## Chlorocebus sabaeus Platelet activating factor acetylhydrolase 1b regulatory subunit 1 (PAFAH1B1) [A0A0D9RMS2]

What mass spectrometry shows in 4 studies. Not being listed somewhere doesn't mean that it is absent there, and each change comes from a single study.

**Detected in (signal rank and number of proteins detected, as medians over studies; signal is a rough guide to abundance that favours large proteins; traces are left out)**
COS-7 cells  rank 630 of 7900 (1 study)
Vero E6 cells  rank 1300 of 5100 (2 studies, 1300 to 1400)
Vero E6 cells (Chlorocebus sabaeus with Severe acute respiratory syndrome coronavirus 2)  rank 1700 of 4400 (3 studies, 1300 to 2000)